Small molecules identified in yogurt by LC-MS/MS

Yogurt is milk fermented by lactic acid bacteria. Ethanol extracts were analysed by reversed-phase LC-MS/MS in positive ion mode, and compounds were named by library matching of fragment spectra.

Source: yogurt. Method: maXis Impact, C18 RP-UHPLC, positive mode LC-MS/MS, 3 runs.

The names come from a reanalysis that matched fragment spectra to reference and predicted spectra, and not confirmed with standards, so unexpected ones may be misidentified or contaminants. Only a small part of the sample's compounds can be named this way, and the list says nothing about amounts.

compound,runs seen in
Glycerophosphocholine,3/3
Phenylalanine,3/3
Riboflavin,3/3
Tryptophan,3/3
Lumichrome,2/3
Tetrahydroharman-3-carboxylic acid,2/3

Riboflavin is plentiful in milk, and lumichrome is its breakdown product formed on exposure to light. Glycerophosphocholine is a normal constituent of milk.